Title: Pramel15 PRAME like 15, Mus musculus

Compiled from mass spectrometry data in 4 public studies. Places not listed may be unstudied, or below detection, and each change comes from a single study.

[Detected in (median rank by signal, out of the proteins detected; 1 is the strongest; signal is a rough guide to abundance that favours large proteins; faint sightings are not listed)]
• full-grown oocytes — no. 2800 of 4200 (1 study)

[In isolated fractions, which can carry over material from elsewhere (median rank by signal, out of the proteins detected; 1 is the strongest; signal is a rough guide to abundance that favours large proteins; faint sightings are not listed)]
• cortical neurons, membranes — no. 600 of 2100 (1 study)

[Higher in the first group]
• postnatal day 15 vs day 10, in oocytes isolated from mouse ovaries: 3.5× (n=6)

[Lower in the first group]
• 4F mini-oocytes (day 21) vs in vivo fully grown oocytes, in oocyte-like cells (mini-oocytes) induced in culture from mouse embryonic stem cells vs fully grown oocytes collected from ovaries of mice: 5× (n=3)
• 8F mini-oocytes (day 21) vs in vivo fully grown oocytes, in oocyte-like cells (mini-oocytes) induced in culture from mouse embryonic stem cells vs fully grown oocytes collected from ovaries of mice: 5.9× (n=3)

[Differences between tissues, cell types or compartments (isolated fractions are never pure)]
• brain capillary fraction vs whole brain lysate, in Mus musculus: 3.6× lower (n=4)